## COX-positive skeletal muscle fiber sections from human patients with chronic progressive external ophthalmoplegia (rows 1–457 of 3205)

Chronic progressive external ophthalmoplegia is a mitochondrial disorder caused by deletions in mitochondrial DNA. In affected muscle, fibers that have lost cytochrome c oxidase (COX) activity are scattered among fibers that keep a working respiratory chain. COX/SDH histochemistry on a stained serial section was used to locate fibers that retained COX activity, and the matching fibers were cut by laser capture microdissection from unstained sections of frozen patient biopsies, pooled and analysed by label-free proteomics.

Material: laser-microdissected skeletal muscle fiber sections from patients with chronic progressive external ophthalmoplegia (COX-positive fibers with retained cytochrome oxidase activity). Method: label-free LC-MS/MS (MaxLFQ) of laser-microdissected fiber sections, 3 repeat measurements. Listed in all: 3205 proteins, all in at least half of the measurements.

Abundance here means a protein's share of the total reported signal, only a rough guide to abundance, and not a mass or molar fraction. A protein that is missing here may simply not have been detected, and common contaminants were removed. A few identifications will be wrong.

Myosin-7 (MYH7): 20%; Actin, alpha skeletal muscle (ACTA1): 10%; Titin (TTN): 7.1%; Myoglobin (MB): 5.4%; Creatine kinase M-type (CKM): 4.8%; Myosin-1 (MYH1): 4%; Alpha-actinin-2 (ACTN2): 2.5%; Myosin-2 (MYH2): 1.9%; Glyceraldehyde-3-phosphate dehydrogenase (GAPDH): 1.9%; Myosin light chain 3 (MYL3): 1.8%; Myosin light chain 1/3, skeletal muscle isoform (MYL1): 1.5%; Fructose-bisphosphate aldolase A (ALDOA): 1.4%; Carbonic anhydrase 3 (CA3): 1.4%; Nebulin (NEB): 1.3%; Troponin T, slow skeletal muscle (TNNT1): 1.2%; Tropomyosin 1 (TPM1): 1.1%; Myosin regulatory light chain 2, ventricular/cardiac muscle isoform (MYL2): 1%; Glycogen phosphorylase, muscle form (PYGM): 0.93%; Filamin-C (FLNC): 0.92%; Myosin-binding protein C, slow-type (MYBPC1): 0.88%; Tropomyosin beta chain (TPM2): 0.81%; Myomesin-2 (MYOM2): 0.74%; Pyruvate kinase PKM (PKM): 0.71%; Myosin regulatory light chain 11 (MYL11): 0.61%.
Calsequestrin-1 (CASQ1): 0.56%; Tropomyosin alpha-3 chain (TPM3): 0.55%; Four and a half LIM domains protein 1 (FHL1): 0.52%; Sarcoplasmic/endoplasmic reticulum calcium ATPase 2 (ATP2A2): 0.43%; ATP synthase F(1) complex subunit beta, mitochondrial (ATP5F1B): 0.39%; Calnexin (CANX): 0.35%; Troponin I, slow skeletal muscle (TNNI1): 0.34%; Myomesin-1 (MYOM1): 0.33%; L-lactate dehydrogenase A chain (LDHA): 0.31%; LIM domain-binding protein 3 (LDB3): 0.31%; Beta-enolase (ENO3): 0.3%; Alpha-crystallin B chain (CRYAB): 0.3%; Triosephosphate isomerase (TPI1): 0.29%; Ribosome-binding protein 1 (RRBP1): 0.28%; Troponin T, fast skeletal muscle (TNNT3): 0.28%; Desmin (DES): 0.26%; Heat shock protein beta-1 (HSPB1): 0.24%; Elongation factor 1-alpha 2 (EEF1A2): 0.23%; PDZ and LIM domain protein 5 (PDLIM5): 0.23%; Plectin (PLEC): 0.23%; Creatine kinase S-type, mitochondrial (CKMT2): 0.23%; Phosphoglycerate mutase 2 (PGAM2): 0.22%; Troponin C, slow skeletal and cardiac muscles (TNNC1): 0.21%; ATP synthase F(1) complex subunit alpha, mitochondrial (ATP5F1A): 0.21%.
ADP/ATP translocase 1 (SLC25A4): 0.21%; Phosphoglycerate kinase 1 (PGK1): 0.2%; Adenylate kinase isoenzyme 1 (AK1): 0.2%; ATP-dependent 6-phosphofructokinase, muscle type (PFKM): 0.19%; Sarcoplasmic/endoplasmic reticulum calcium ATPase 1 (ATP2A1): 0.19%; Nesprin-1 (SYNE1): 0.19%; Malate dehydrogenase, mitochondrial (MDH2): 0.18%; Myosin-3 (MYH3): 0.18%; Isocitrate dehydrogenase [NADP], mitochondrial (IDH2): 0.16%; UV excision repair protein RAD23 homolog B (RAD23B): 0.16%, seen in 2 of 3; Heat shock protein beta-6 (HSPB6): 0.15%; Myosin light chain 6B (MYL6B): 0.15%; Troponin C, skeletal muscle (TNNC2): 0.14%; Collagen alpha-3(VI) chain (COL6A3): 0.13%; Protein diaphanous homolog 2 (DIAPH2): 0.13%; Phosphoglucomutase-1 (PGM1): 0.13%; Myomesin-3 (MYOM3): 0.12%; Aconitate hydratase, mitochondrial (ACO2): 0.11%; Collagen alpha-1(I) chain (COL1A1): 0.11%; Fatty acid-binding protein, heart (FABP3): 0.11%; Glucose-6-phosphate isomerase (GPI): 0.11%; Myotilin (MYOT): 0.11%; Glycogen debranching enzyme (AGL): 0.11%; Alpha-actinin-3 (ACTN3): 0.1%.
Histone H2B type 1-H (H2BC9/H2BC15/H2BC4/…): 0.1%; Desmoplakin (DSP): 0.096%; Trifunctional enzyme subunit alpha, mitochondrial (HADHA): 0.09%; Aspartate aminotransferase, cytoplasmic (GOT1): 0.089%; Heat shock 70 kDa protein 1A (HSPA1A/HSPA1B): 0.087%; Heat shock protein HSP 90-alpha (HSP90AA1): 0.087%; Ubiquitin-ribosomal protein eS31 fusion protein (RPS27A): 0.086%; Malate dehydrogenase, cytoplasmic (MDH1): 0.086%; Obscurin (OBSCN): 0.086%; Phosphatidylethanolamine-binding protein 1 (PEBP1): 0.085%; Sarcalumenin (SRL): 0.085%; PDZ and LIM domain protein 3 (PDLIM3): 0.084%; Annexin A6 (ANXA6): 0.082%; Cytochrome b-c1 complex subunit 2, mitochondrial (UQCRC2): 0.082%; Very long-chain specific acyl-CoA dehydrogenase, mitochondrial (ACADVL): 0.081%; Peroxiredoxin-6 (PRDX6): 0.078%; Calsequestrin-2 (CASQ2): 0.077%; Troponin I, fast skeletal muscle (TNNI2): 0.077%; Peroxiredoxin-2 (PRDX2): 0.077%; Kelch-like protein 41 (KLHL41): 0.077%; Cytochrome b-c1 complex subunit 1, mitochondrial (UQCRC1): 0.076%; Heat shock-related 70 kDa protein 2 (HSPA2): 0.073%; ATPase family AAA domain-containing protein 2 (ATAD2): 0.071%, seen in 2 of 3; Myozenin-1 (MYOZ1): 0.07%.
Myosin-binding protein C, fast-type (MYBPC2): 0.07%; Tripartite motif-containing protein 72 (TRIM72): 0.069%; Myosin-4 (MYH4): 0.067%; Myosin-15 (MYH15): 0.066%, seen in 2 of 3; Heat shock protein beta-7 (HSPB7): 0.065%; Protein S100-A1 (S100A1): 0.065%; Alpha-enolase (ENO1): 0.064%; UTP--glucose-1-phosphate uridylyltransferase (UGP2): 0.062%; Heat shock cognate 71 kDa protein (HSPA8): 0.061%; Collagen alpha-1(VI) chain (COL6A1): 0.06%; Non-selective voltage-gated ion channel VDAC1 (VDAC1): 0.06%; Histone H4 (H4C1): 0.057%; Tubulin alpha-1B chain (TUBA1B): 0.056%; Tubulin beta-4B chain (TUBB4B): 0.056%; DmX-like protein 2 (DMXL2): 0.053%, seen in 2 of 3; Junction plakoglobin (JUP): 0.051%; Myosin-9 (MYH9): 0.05%; Glutathione S-transferase Mu 2 (GSTM2): 0.05%; Cofilin-2 (CFL2): 0.05%; Glycerol-3-phosphate dehydrogenase [NAD(+)], cytoplasmic (GPD1): 0.049%; Ryanodine receptor 1 (RYR1): 0.049%; Actin, cytoplasmic 2 (ACTG1): 0.049%; Myozenin-2 (MYOZ2): 0.049%; Annexin A2 (ANXA2): 0.048%.
Myc box-dependent-interacting protein 1 (BIN1): 0.048%; Cytochrome c oxidase subunit 4 isoform 1, mitochondrial (COX4I1): 0.047%; Alpha-1-antitrypsin (SERPINA1): 0.047%; NADH-cytochrome b5 reductase 1 (CYB5R1): 0.047%; NAD(P) transhydrogenase, mitochondrial (NNT): 0.047%; Trifunctional enzyme subunit beta, mitochondrial (HADHB): 0.046%; Small ribosomal subunit protein uS4 (RPS9): 0.046%; Superoxide dismutase [Cu-Zn] (SOD1): 0.045%; HCLS1-associated protein X-1 (HAX1): 0.045%; Cytochrome c oxidase subunit 2 (MT-CO2): 0.043%; Collagen alpha-2(I) chain (COL1A2): 0.043%; C->U-editing enzyme APOBEC-2 (APOBEC2): 0.043%; AMP deaminase 1 (AMPD1): 0.042%; Adenylosuccinate synthetase isozyme 1 (ADSS1): 0.041%; Histone-lysine N-methyltransferase SMYD1 (SMYD1): 0.041%; Parkinson disease protein 7 (PARK7): 0.041%; Retinoblastoma-associated protein (RB1): 0.04%; Vimentin (VIM): 0.039%; Galectin-1 (LGALS1): 0.038%; 14-3-3 protein epsilon (YWHAE): 0.038%; Aspartate aminotransferase, mitochondrial (GOT2): 0.037%; MICOS complex subunit MIC60 (IMMT): 0.037%; Citrate synthase, mitochondrial (CS): 0.037%; Tenascin (TNC): 0.036%.
Flavin reductase (NADPH) (BLVRB): 0.035%; WD repeat-containing protein 11 (WDR11): 0.033%; NADH-ubiquinone oxidoreductase 75 kDa subunit, mitochondrial (NDUFS1): 0.033%; Acetyl-CoA acetyltransferase, mitochondrial (ACAT1): 0.033%; Ankyrin repeat domain-containing protein 2 (ANKRD2): 0.033%; Reticulon-4 (RTN4): 0.033%; Peroxiredoxin-1 (PRDX1): 0.033%; Serotransferrin (TF): 0.033%; Elongation factor 2 (EEF2): 0.032%; Puromycin-sensitive aminopeptidase (NPEPPS): 0.032%; Succinate dehydrogenase [ubiquinone] flavoprotein subunit, mitochondrial (SDHA): 0.032%; Myosin-13 (MYH13): 0.032%; NADH dehydrogenase [ubiquinone] 1 alpha subcomplex subunit 4-like 2 (NDUFA4L2): 0.031%, seen in 2 of 3; IGHG1: 0.031%; Prelamin-A/C (LMNA): 0.031%; 2-oxoglutarate dehydrogenase complex component E1 (OGDH): 0.031%; Collagen alpha-2(VI) chain (COL6A2): 0.031%; Apolipoprotein A-I (APOA1): 0.031%; F-actin-capping protein subunit alpha-2 (CAPZA2): 0.031%; Basement membrane-specific heparan sulfate proteoglycan core protein (HSPG2): 0.03%; Histone H2A.V (H2AZ2/H2AZ1): 0.03%; Fructose-1,6-bisphosphatase isozyme 2 (FBP2): 0.03%; Hydroxyacyl-coenzyme A dehydrogenase, mitochondrial (HADH): 0.03%; Origin recognition complex subunit 4 (ORC4): 0.03%, seen in 2 of 3.
Cysteine and glycine-rich protein 3 (CSRP3): 0.029%; Fructose-bisphosphate aldolase C (ALDOC): 0.028%; Non-selective voltage-gated ion channel VDAC3 (VDAC3): 0.027%; Tropomodulin-4 (TMOD4): 0.027%; 60 kDa heat shock protein, mitochondrial (HSPD1): 0.027%; Thioredoxin-dependent peroxide reductase, mitochondrial (PRDX3): 0.027%; Fumarate hydratase, mitochondrial (FH): 0.027%; Heat shock protein HSP 90-beta (HSP90AB1): 0.027%; Aldo-keto reductase family 1 member B1 (AKR1B1): 0.027%; Protein-arginine deiminase type-2 (PADI2): 0.027%; Vinculin (VCL): 0.026%; Phosphorylase b kinase regulatory subunit alpha, skeletal muscle isoform (PHKA1): 0.026%; Synemin (SYNM): 0.026%; Succinate-semialdehyde dehydrogenase, mitochondrial (ALDH5A1): 0.026%; Cytochrome b-c1 complex subunit Rieske, mitochondrial (UQCRFS1/UQCRFS1P1): 0.025%; ATP synthase F(1) complex subunit gamma, mitochondrial (ATP5F1C): 0.025%; Ras-related protein Rab-26 (RAB26): 0.025%, seen in 2 of 3; Carbonic anhydrase 2 (CA2): 0.025%; Cytochrome c oxidase subunit 5A, mitochondrial (COX5A): 0.025%; WD repeat-containing protein 1 (WDR1): 0.024%; Carbonic anhydrase 1 (CA1): 0.024%; Synaptophysin-like protein 2 (SYPL2): 0.024%; Glycogen [starch] synthase, muscle (GYS1): 0.023%; Non-selective voltage-gated ion channel VDAC2 (VDAC2): 0.023%.
Mitochondrial 2-oxoglutarate/malate carrier protein (SLC25A11): 0.023%; Synaptopodin-2 (SYNPO2): 0.022%; Catalase (CAT): 0.022%; Arylsulfatase A (ARSA): 0.022%, seen in 2 of 3; Long-chain-fatty-acid--CoA ligase 1 (ACSL1): 0.022%; Myosin-6 (MYH6): 0.021%; Dystrophin (DMD): 0.021%; 14-3-3 protein gamma (YWHAG): 0.021%; ATP synthase peripheral stalk subunit b, mitochondrial (ATP5PB): 0.021%; L-lactate dehydrogenase B chain (LDHB): 0.02%; Neuroblast differentiation-associated protein AHNAK (AHNAK): 0.02%; Nuclear transcription factor Y subunit gamma (NFYC): 0.02%; Collagen alpha-1(II) chain (COL2A1): 0.02%, seen in 2 of 3; Protein disulfide-isomerase (P4HB): 0.02%; Dihydrolipoyl dehydrogenase, mitochondrial (DLD): 0.02%; Glutamine amidotransferase class 1 domain containing 3 (GATD3): 0.019%; Probable helicase with zinc finger domain (HELZ): 0.019%; Cyclin-dependent kinase 17 (CDK17): 0.019%, seen in 2 of 3; Solute carrier family 25 member 3 (SLC25A3): 0.019%; Pyruvate dehydrogenase E1 component subunit alpha, somatic form, mitochondrial (PDHA1): 0.019%; Arginase-1 (ARG1): 0.019%; Reticulon-2 (RTN2): 0.019%; Superoxide dismutase [Mn], mitochondrial (SOD2): 0.019%; Carnitine O-acetyltransferase (CRAT): 0.019%.
Peptidyl-prolyl cis-trans isomerase A (PPIA): 0.018%; Protein S100-A9 (S100A9): 0.018%; Protein NDRG2 (NDRG2): 0.018%; Heat shock protein beta-2 (HSPB2): 0.018%; Tubulin beta-6 chain (TUBB6): 0.017%; Helicase ARIP4 (RAD54L2): 0.017%, seen in 2 of 3; Electrogenic aspartate/glutamate antiporter SLC25A12, mitochondrial (SLC25A12): 0.017%; Bleomycin hydrolase (BLMH): 0.017%; NADH dehydrogenase [ubiquinone] iron-sulfur protein 3, mitochondrial (NDUFS3): 0.017%; Putative protein-lysine deacylase ABHD14B (ABHD14B): 0.017%; Annexin A5 (ANXA5): 0.017%; Adenosine 5'-monophosphoramidase HINT1 (HINT1): 0.017%; Eukaryotic translation initiation factor 5A-1 (EIF5A/EIF5AL1): 0.016%; Cytochrome b-c1 complex subunit 9 (UQCR10): 0.016%; Xin actin-binding repeat-containing protein 1 (XIRP1): 0.016%; Wolframin (WFS1): 0.016%; Laminin subunit alpha-2 (LAMA2): 0.016%; Alpha-actinin-1 (ACTN1): 0.016%; Protein unc-45 homolog A (UNC45A): 0.016%; AP-2 complex subunit alpha-1 (AP2A1): 0.016%; Pyruvate dehydrogenase E1 component subunit beta, mitochondrial (PDHB): 0.016%; Atypical kinase COQ8A, mitochondrial (COQ8A): 0.015%; Carboxymethylenebutenolidase homolog (CMBL): 0.015%; Calpain-3 (CAPN3): 0.015%.
Stress-70 protein, mitochondrial (HSPA9): 0.015%; Hemoglobin subunit delta (HBD): 0.015%; Decorin (DCN): 0.015%; Transitional endoplasmic reticulum ATPase (VCP): 0.014%; GTPase KRas (KRAS): 0.014%; Quinone oxidoreductase (CRYZ): 0.014%; Creatine kinase B-type (CKB): 0.014%; Cytochrome c1, heme protein, mitochondrial (CYC1): 0.014%; Protein S100-A8 (S100A8): 0.014%; Integrin alpha-M (ITGAM): 0.014%, seen in 2 of 3; Origin recognition complex subunit 5 (ORC5): 0.014%, seen in 2 of 3; Syntaxin-binding protein 4 (STXBP4): 0.014%, seen in 2 of 3; Thioredoxin (TXN): 0.013%; Lipopolysaccharide-responsive and beige-like anchor protein (LRBA): 0.013%; Haptoglobin (HP): 0.013%; Cytochrome c oxidase subunit 7C, mitochondrial (COX7C): 0.013%; EH domain-containing protein 2 (EHD2): 0.013%; Elongation factor Tu, mitochondrial (TUFM): 0.013%; Barrier-to-autointegration factor (BANF1): 0.013%; Gelsolin (GSN): 0.013%; C-1-tetrahydrofolate synthase, cytoplasmic (MTHFD1): 0.013%; Cystatin-B (CSTB): 0.013%; NADH-cytochrome b5 reductase 3 (CYB5R3): 0.013%; Lumican (LUM): 0.013%.
Prohibitin-2 (PHB2): 0.013%; Cytochrome c oxidase subunit 6C (COX6C): 0.013%; Kelch-like protein 40 (KLHL40): 0.012%; Alanine--tRNA ligase, cytoplasmic (AARS1): 0.012%; Succinate--CoA ligase [ADP-forming] subunit beta, mitochondrial (SUCLA2): 0.012%; Peroxiredoxin-5, mitochondrial (PRDX5): 0.012%; Dihydrolipoyllysine-residue acetyltransferase component of pyruvate dehydrogenase complex, mitochondrial (DLAT): 0.012%; Protein NipSnap homolog 2 (NIPSNAP2): 0.012%; Zinc-alpha-2-glycoprotein (AZGP1): 0.012%; Glutathione reductase, mitochondrial (GSR): 0.012%; Damage-control phosphatase ARMT1 (ARMT1): 0.012%; Small muscular protein (SMPX): 0.012%; DCC-interacting protein 13-beta (APPL2): 0.012%; Peroxiredoxin-4 (PRDX4): 0.012%; Caveolae-associated protein 1 (CAVIN1): 0.012%; Lanosterol synthase (LSS): 0.012%; Succinate--CoA ligase [ADP/GDP-forming] subunit alpha, mitochondrial (SUCLG1): 0.012%; Amine oxidase [flavin-containing] B (MAOB): 0.011%; Dihydrolipoyllysine-residue succinyltransferase component of 2-oxoglutarate dehydrogenase complex, mitochondrial (DLST): 0.011%; Lactoylglutathione lyase (GLO1): 0.011%; Acyl-coenzyme A thioesterase 2, mitochondrial (ACOT2/ACOT1): 0.011%; NADH dehydrogenase [ubiquinone] 1 alpha subcomplex subunit 13 (NDUFA13): 0.011%; Laminin subunit beta-2 (LAMB2): 0.011%; Rab GDP dissociation inhibitor beta (GDI2): 0.011%.
Cytochrome c (CYCS): 0.011%; Sodium/potassium-transporting ATPase subunit alpha-2 (ATP1A2): 0.011%; Cytochrome c oxidase subunit 7A1, mitochondrial (COX7A1): 0.011%, seen in 2 of 3; Triadin (TRDN): 0.011%; Histone H2A type 2-A (H2AC18/H2AC20/H2AC11/…): 0.011%; Early endosome antigen 1 (EEA1): 0.011%; 2,4-dienoyl-CoA reductase [(3E)-enoyl-CoA-producing], mitochondrial (DECR1): 0.011%; Cytochrome c oxidase subunit 3 (MT-CO3): 0.011%; Transthyretin (TTR): 0.011%; Methanethiol oxidase (SELENBP1): 0.01%; Endoplasmic reticulum chaperone BiP (HSPA5): 0.01%; NADH dehydrogenase [ubiquinone] 1 alpha subcomplex subunit 9, mitochondrial (NDUFA9): 0.01%; Hydroxyacylglutathione hydrolase, mitochondrial (HAGH): 0.01%; Serine/threonine-protein phosphatase 2A 65 kDa regulatory subunit A alpha isoform (PPP2R1A): 0.01%; Microtubule-associated protein (MAP4): 0.01%; Heterogeneous nuclear ribonucleoproteins A2/B1 (HNRNPA2B1): 0.01%; Spectrin alpha chain, non-erythrocytic 1 (SPTAN1): 0.01%; DNA polymerase alpha subunit B (POLA2): 0.01%; Profilin-1 (PFN1): 0.0099%; ADP-ribose glycohydrolase MACROD1 (MACROD1): 0.0098%; Glycogenin-1 (GYG1): 0.0097%; Translationally-controlled tumor protein (TPT1): 0.0097%; Filamin-A (FLNA): 0.0097%; BAG family molecular chaperone regulator 3 (BAG3): 0.0097%.
Cytochrome c oxidase subunit 5B, mitochondrial (COX5B): 0.0096%; Protein-L-isoaspartate(D-aspartate) O-methyltransferase (PCMT1): 0.0096%; Tensin-3 (TNS3): 0.0096%; GRB2-associated-binding protein 1 (GAB1): 0.0096%; Nebulin-related-anchoring protein (NRAP): 0.0093%; E3 ubiquitin-protein ligase HUWE1 (HUWE1): 0.0093%; Prolyl endopeptidase (PREP): 0.0093%; Annexin A1 (ANXA1): 0.0093%; Complement C3 (C3): 0.0092%; Electron transfer flavoprotein subunit alpha, mitochondrial (ETFA): 0.0092%; Glutathione S-transferase omega-1 (GSTO1): 0.0091%; Glyoxylate reductase/hydroxypyruvate reductase (GRHPR): 0.0091%; Protein kinase C and casein kinase substrate in neurons protein 3 (PACSIN3): 0.009%; NADH dehydrogenase [ubiquinone] iron-sulfur protein 2, mitochondrial (NDUFS2): 0.009%; S-formylglutathione hydrolase (ESD): 0.0089%; Protein phosphatase 1B (PPM1B): 0.0088%; Electron transfer flavoprotein subunit beta (ETFB): 0.0088%; Translocon-associated protein subunit delta (SSR4): 0.0087%; Hemicentin-2 (HMCN2): 0.0087%; NADH dehydrogenase [ubiquinone] iron-sulfur protein 4, mitochondrial (NDUFS4): 0.0086%, seen in 2 of 3; 3-ketoacyl-CoA thiolase, mitochondrial (ACAA2): 0.0086%; Histone H3.3 (H3-3A/H3-4/H3-5): 0.0084%; Peptidyl-prolyl cis-trans isomerase FKBP3 (FKBP3): 0.0084%; LIM and cysteine-rich domains protein 1 (LMCD1): 0.0084%.
NADH dehydrogenase [ubiquinone] 1 alpha subcomplex subunit 6 (NDUFA6): 0.0083%; Double-strand-break repair protein rad21 homolog (RAD21): 0.0083%; Cytochrome b-c1 complex subunit 8 (UQCRQ): 0.0083%; Serine/threonine-protein kinase 4 (STK4): 0.0082%; Serine/threonine-protein kinase SMG1 (SMG1): 0.0082%; Caveolin-1 (CAV1): 0.0081%; Proteasome subunit alpha type-6 (PSMA6): 0.0081%; Polypeptide N-acetylgalactosaminyltransferase-like 6 (GALNTL6): 0.008%; NADH dehydrogenase [ubiquinone] 1 beta subcomplex subunit 10 (NDUFB10): 0.008%; Myozenin-3 (MYOZ3): 0.008%; cAMP-dependent protein kinase type I-alpha regulatory subunit (PRKAR1A): 0.0079%; Prohibitin 1 (PHB1): 0.0079%; Small integral membrane protein 12 (SMIM12): 0.0079%, seen in 2 of 3; Protein-cysteine N-palmitoyltransferase HHAT-like protein (HHATL): 0.0079%; ATP synthase peripheral stalk subunit d, mitochondrial (ATP5PD): 0.0078%; Ankycorbin (RAI14): 0.0078%; Heterogeneous nuclear ribonucleoprotein K (HNRNPK): 0.0078%; Coiled-coil domain-containing protein 6 (CCDC6): 0.0078%, seen in 2 of 3; Medium-chain specific acyl-CoA dehydrogenase, mitochondrial (ACADM): 0.0078%; Collagen alpha-1(XV) chain (COL15A1): 0.0077%; Pentatricopeptide repeat-containing protein 1, mitochondrial (PTCD1): 0.0077%; U11/U12 small nuclear ribonucleoprotein 48 kDa protein (SNRNP48): 0.0077%, seen in 2 of 3; Eukaryotic initiation factor 4A-I (EIF4A1): 0.0077%; Mth938 domain-containing protein (AAMDC): 0.0076%.
Golgin subfamily A member 1 (GOLGA1): 0.0075%; 1,4-alpha-glucan-branching enzyme (GBE1): 0.0074%; ATP synthase peripheral stalk subunit OSCP, mitochondrial (ATP5PO): 0.0074%; ATP synthase F(0) complex subunit g, mitochondrial (ATP5MG): 0.0074%; CDGSH iron-sulfur domain-containing protein 1 (CISD1): 0.0073%; Striated muscle preferentially expressed protein kinase (SPEG): 0.0073%; Integrator complex subunit 12 (INTS12): 0.0072%, seen in 2 of 3; Vesicle-associated membrane protein-associated protein A (VAPA): 0.007%; Laminin subunit alpha-3 (LAMA3): 0.007%, seen in 2 of 3; BAR/IMD domain-containing adapter protein 2 (BAIAP2): 0.007%; General transcription and DNA repair factor IIH helicase subunit XPD (ERCC2): 0.007%; Raftlin (RFTN1): 0.007%; Dysferlin (DYSF): 0.0069%; Hydroxysteroid dehydrogenase-like protein 2 (HSDL2): 0.0069%; cAMP-dependent protein kinase type II-alpha regulatory subunit (PRKAR2A): 0.0069%; CD166 antigen (ALCAM): 0.0069%, seen in 2 of 3; Importin-5 (IPO5): 0.0069%; MOB-like protein phocein (MOB4): 0.0069%; Transaldolase (TALDO1): 0.0069%; Adenylyl cyclase-associated protein 2 (CAP2): 0.0068%; Apoptosis-inducing factor 1, mitochondrial (AIFM1): 0.0068%; Tubulin alpha-4A chain (TUBA4A): 0.0067%; Aldehyde dehydrogenase 1A1 (ALDH1A1): 0.0067%; Cyclin-dependent kinase 11A (CDK11A): 0.0067%.
Alpha-1-acid glycoprotein 1 (ORM1): 0.0066%; Heat shock 70 kDa protein 6 (HSPA6): 0.0066%; PDZ and LIM domain protein 7 (PDLIM7): 0.0066%; Serine/threonine-protein kinase ATR (ATR): 0.0066%; Cytochrome c oxidase subunit 6A2, mitochondrial (COX6A2): 0.0066%, seen in 2 of 3; F-actin-capping protein subunit beta (CAPZB): 0.0065%; Fatty acid-binding protein, adipocyte (FABP4): 0.0065%; Glutathione S-transferase P (GSTP1): 0.0065%; NADH dehydrogenase [ubiquinone] 1 alpha subcomplex subunit 5 (NDUFA5): 0.0064%; Nucleoside diphosphate kinase B (NME2/NME2P1): 0.0064%; Junctional sarcoplasmic reticulum protein 1 (JSRP1): 0.0064%; Hexokinase-1 (HK1): 0.0064%; GTP-binding nuclear protein Ran (RAN): 0.0063%; NADH dehydrogenase [ubiquinone] flavoprotein 1, mitochondrial (NDUFV1): 0.0063%; SH3 domain-binding glutamic acid-rich protein (SH3BGR): 0.0063%; Carnitine O-palmitoyltransferase 1, muscle isoform (CPT1B): 0.0063%; G-protein coupled receptor 176 (GPR176): 0.0062%, seen in 2 of 3; Alpha-tubulin N-acetyltransferase 1 (ATAT1): 0.0061%; Proteasome subunit beta type-1 (PSMB1): 0.0061%; Ferritin heavy chain (FTH1): 0.0061%; Protocadherin Fat 1 (FAT1): 0.0061%; Protein S100-A6 (S100A6): 0.0061%; Talin-1 (TLN1): 0.0061%; 14-3-3 protein zeta/delta (YWHAZ): 0.0061%.
Prenylcysteine oxidase 1-like (PCYOX1L): 0.006%, seen in 2 of 3; Epoxide hydrolase 1 (EPHX1): 0.0059%; Stromal interaction molecule 1 (STIM1): 0.0059%; 1-phosphatidylinositol 4,5-bisphosphate phosphodiesterase beta-3 (PLCB3): 0.0059%; Enoyl-CoA delta isomerase 1, mitochondrial (ECI1): 0.0059%; Histone H1.2 (H1-2/H1-4/H1-3): 0.0058%; Cytoplasmic dynein 1 heavy chain 1 (DYNC1H1): 0.0058%; Utrophin (UTRN): 0.0058%; Elongation factor 1-gamma (EEF1G): 0.0058%; Pyruvate dehydrogenase protein X component, mitochondrial (PDHX): 0.0058%; Elongation factor 1-delta (EEF1D): 0.0058%; Cell cycle and apoptosis regulator protein 2 (CCAR2): 0.0057%; Pachytene checkpoint protein 2 homolog (TRIP13): 0.0057%; Annexin A7 (ANXA7): 0.0057%; Rho-associated protein kinase 1 (ROCK1): 0.0056%; Heterogeneous nuclear ribonucleoprotein M (HNRNPM): 0.0056%; ATP synthase F(1) complex subunit delta, mitochondrial (ATP5F1D): 0.0056%; Small ribosomal subunit protein uS15 (RPS13): 0.0056%; Succinate dehydrogenase [ubiquinone] iron-sulfur subunit, mitochondrial (SDHB): 0.0055%; Oxysterol-binding protein-related protein 9 (OSBPL9): 0.0055%, seen in 2 of 3; Phosphatidylserine decarboxylase proenzyme, mitochondrial (PISD): 0.0055%; Stress-induced-phosphoprotein 1 (STIP1): 0.0055%; Smoothelin (SMTN): 0.0054%; Ribonuclease inhibitor (RNH1): 0.0054%.
Four and a half LIM domains protein 3 (FHL3): 0.0054%, seen in 2 of 3; Perilipin-3 (PLIN3): 0.0053%; Proteasome subunit alpha type-5 (PSMA5): 0.0053%; Cation-independent mannose-6-phosphate receptor (IGF2R): 0.0053%; Proteasome subunit alpha type-1 (PSMA1): 0.0052%; Fibronectin (FN1): 0.0052%; Sarcoplasmic reticulum histidine-rich calcium-binding protein (HRC): 0.0052%; Spectrin beta chain, erythrocytic (SPTB): 0.0052%; Calmodulin (CALM1): 0.0051%; PCNA-associated factor (PCLAF): 0.0051%, seen in 2 of 3; cAMP-dependent protein kinase catalytic subunit alpha (PRKACA): 0.0051%; Collagen alpha-1(III) chain (COL3A1): 0.0051%; DNA damage-binding protein 1 (DDB1): 0.005%; Ubiquinone biosynthesis protein COQ9, mitochondrial (COQ9): 0.005%; Geranylgeranyl transferase type-1 subunit beta (PGGT1B): 0.005%, seen in 2 of 3; Glycerol-3-phosphate dehydrogenase 1-like protein (GPD1L): 0.005%; NADH dehydrogenase [ubiquinone] iron-sulfur protein 8, mitochondrial (NDUFS8): 0.0049%; Immunoglobulin heavy constant alpha 1 (IGHA1/IGHA2): 0.0049%; Ubiquitin-like modifier-activating enzyme 1 (UBA1): 0.0049%; Perilipin-4 (PLIN4): 0.0049%; Armadillo repeat-containing protein 8 (ARMC8): 0.0049%, seen in 2 of 3; Ubiquitin-conjugating enzyme E2 N (UBE2N/UBE2NL): 0.0049%; Proteasome subunit alpha type-7 (PSMA7): 0.0049%; Nucleophosmin (NPM1): 0.0049%.
Ubiquitin-conjugating enzyme E2 S (UBE2S): 0.0049%, seen in 2 of 3.

Sarcomeric and oxygen- or energy-buffering proteins lead the list, with slow myosin MYH7, skeletal actin, titin, myoglobin and muscle creatine kinase at the top. Fast myosins MYH1 and MYH2 also rank highly, so the pooled sections mix fiber types. Values are shares of total protein intensity, not absolute amounts.